Title: Carbamoylaspartic acid

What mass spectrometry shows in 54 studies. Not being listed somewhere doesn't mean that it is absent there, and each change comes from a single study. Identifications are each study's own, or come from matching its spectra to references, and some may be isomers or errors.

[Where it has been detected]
• liver (Mus musculus) | 4 studies
• heart (Mus musculus) | 3 studies
• cultured cells (Saccharomyces cerevisiae) | 3 studies
• blood plasma (Homo sapiens) | 2 studies
• K562 cells (Homo sapiens) | 2 studies
• kidney (Mus musculus) | 2 studies
• cecum (Mus musculus) | 2 studies
• retina (Mus musculus) | 2 studies
• frontal cortex (Mus musculus) | 2 studies
• cultured cells (Escherichia coli) | 1 study
• cerebrospinal fluid (Homo sapiens) | 1 study
• 8988T cells (Homo sapiens) | 1 study
• midbrain organoids (Homo sapiens) | 1 study
• UOK262 cells (Homo sapiens) | 1 study
• feces (Homo sapiens) | 1 study
• prostate tumor xenograft (Homo sapiens with Mus musculus) | 1 study
• colorectal cancer cells (Homo sapiens) | 1 study
• KURAMOCHI cells (Homo sapiens) | 1 study
• pulmonary artery smooth muscle cells (Homo sapiens) | 1 study
• MIA PaCa-2 cells (Homo sapiens) | 1 study
• blood (Homo sapiens) | 1 study
• red blood cells (Homo sapiens) | 1 study
• red blood cells (Homo sapiens with Plasmodium falciparum) | 1 study
• urine (Homo sapiens) | 1 study
• natural killer cells (Homo sapiens) | 1 study
• HEK293T cells (Homo sapiens) | 1 study
• A-498 cells (Homo sapiens) | 1 study
• UMRC-2 cells (Homo sapiens) | 1 study
• UMRC-6 cells (Homo sapiens) | 1 study
• pancreas (Homo sapiens) | 1 study
• HEK293 cells (Homo sapiens) | 1 study
• SEM cells (Homo sapiens) | 1 study
• NALM-6 cells (Homo sapiens) | 1 study
• SEM cells from CNS (Homo sapiens) | 1 study
• feces (Mus musculus) | 1 study
• feces (Mus musculus with Bacteroides acidifaciens) | 1 study
• feces (Mus musculus with Escherichia coli) | 1 study
• quadriceps muscle (Mus musculus) | 1 study
• podocytes (Mus musculus) | 1 study
• cecum (Mus musculus with microbial community) | 1 study
• cecal contents (Mus musculus) | 1 study
• fetal brain (Mus musculus) | 1 study
• fetal heart (Mus musculus) | 1 study
• fetal liver (Mus musculus) | 1 study
• placenta (Mus musculus) | 1 study
• HY19636 cells (Mus musculus) | 1 study
• MEL cells (Mus musculus) | 1 study
• bladder (Mus musculus) | 1 study
• brain (Mus musculus) | 1 study
• lung (Mus musculus) | 1 study
• pancreas (Mus musculus) | 1 study
• spleen (Mus musculus) | 1 study
• thymus (Mus musculus) | 1 study
• tongue (Mus musculus) | 1 study
• blood plasma (Mus musculus) | 1 study
• urine (Mus musculus) | 1 study
• extensor digitorum longus muscle (Mus musculus) | 1 study
• soleus muscle (Mus musculus) | 1 study
• 3T3-L1 cells (Mus musculus) | 1 study
• astrocytes (Mus musculus) | 1 study
• CD8+ T cells (Mus musculus) | 1 study
• infected red blood cells (Plasmodium falciparum with Homo sapiens) | 1 study
• gut (microbial community with Mus musculus) | 1 study
• small intestine contents (microbial community with Mus musculus) | 1 study

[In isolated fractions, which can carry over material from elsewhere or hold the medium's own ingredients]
• culture medium (Mus musculus) | 1 study

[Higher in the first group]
• antimycin and myxothiazol (24 h) vs ethanol vehicle, in wild-type cells [human 143B osteosarcoma cells]: 1300x (n=3)
• antimycin and myxothiazol (24 h) vs ethanol vehicle, in ScURA-expressing cells [human 143B osteosarcoma cells]: 12x (n=3)
• day 7 of differentiation vs day 0, control siRNA [mouse 3T3-L1 cells]: 2.8x (n=3)
• fiber-rich vs fiber-free diet, both colonized with 14SM [cecal contents of BALB/c mice colonized with a 14-member synthetic human gut microbiota]: 2.3x (n=4)
• 60 min after 90-min endurance run vs before run [cerebrospinal fluid of young adult volunteers]: 2.1x (n=19)
• histone H3 H113N mutant vs wild type [Saccharomyces cerevisiae cells grown in synthetic complete medium]: 1.7x (n=5)
• CHCHD10 S55L mutant vs wild type at 125 days [heart tissue of mice]: 1.7x (n=6)
• inosine vs vehicle, in 2,000 nM folic acid [human K562 cells]: 5.9x (n=3)
• inosine vs vehicle, in 100 nM folic acid [human K562 cells]: 18x (n=3)
• 100 nM folic acid vs 2,000 nM folic acid, both with vehicle [mouse erythroleukemia (MEL) cells]: 2x (n=3)
• AICAR (500 nM) vs vehicle, both in 2000 nM folic acid [mouse erythroleukemia (MEL) cells]: 32x (n=3)
• BCS vs vehicle [human NALM6 leukemia cells]: 97x (n=3)
• BCS vs vehicle [human NALM6 leukemia cells]: 80x (n=3)
• 3 days IL-2/IL-15 culture vs freshly isolated [primary NK cells isolated from mouse spleen]: quantified only in IL-2/15 3 days (n=3)
• Pgc1-alpha overexpression vs Tug1 knockdown alone [differentiated mouse podocyte cell line cells]: 1.7x (n=3)
• BCS vs vehicle [human REH leukemia cells]: quantified only in BCS (n=3)
• BCS vs vehicle [human SEM leukemia cells]: 21x (n=3)

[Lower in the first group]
• Idh3b siRNA vs control siRNA, day 7 of differentiation [mouse 3T3-L1 cells]: 2.6x (n=3)
• dimethyl-α-KG vs none, Idh3b siRNA, day 7 of differentiation [mouse 3T3-L1 cells]: quantified only in si-Idh3b day 7 (n=3)
• G6pd knockout vs G6pd control [activated splenic naive CD8+ T cells from male C57BL/6J mice, cultured with anti-CD3, anti-CD28 and IL-2 for 24 h]: 300x (n=3)
• GSH1 deletion vs wild type [Saccharomyces cerevisiae cells grown in synthetic complete medium]: 1.8x (n=5)
• 15 h methionine removal vs 0 h (methionine-supplemented) [met6 knockout Saccharomyces cerevisiae CEN.PK cells]: 2.6x (n=3)
• 2 h methionine removal vs 0 h (methionine-supplemented) [met6 knockout Saccharomyces cerevisiae CEN.PK cells]: 3.3x (n=3)
• 4 h methionine removal vs 0 h (methionine-supplemented) [met6 knockout Saccharomyces cerevisiae CEN.PK cells]: 9.4x (n=3)
• 15 h after SAM withdrawal vs 0 h [SAM1 SAM2 double-knockout Saccharomyces cerevisiae cells (CEN.PK)]: 6.8x (n=3)
• 100 nM vs 2,000 nM folic acid, vehicle [human K562 cells]: 2.4x (n=3)
• 100 nM folic acid vs 2000 nM folic acid [human K562 cells]: 1.9x (n=3)
• SHIN1 (1.25 uM, 48 h) vs vehicle, both in 2000 nM folic acid [human K562 cells]: 2.2x (n=3)
• 0 nM vs 2000 nM folic acid for 48 h [human K562 cells]: 1.9x (n=3)
• BCS plus copper chloride vs BCS alone [human NALM6 leukemia cells]: 140x (n=3)
• branched chain alpha-ketoacids (8 h) vs control [primary human pulmonary artery smooth muscle cells]: 1.6x (n=6)
• BCS plus copper chloride vs BCS alone [human REH leukemia cells]: quantified only in BCS (n=3)
• BCS with inosine and uridine vs BCS alone [human SEM leukemia cells]: quantified only in BCS (n=3)
• inosine and uridine vs vehicle [human SEM leukemia cells]: quantified only in Vehicle (n=3)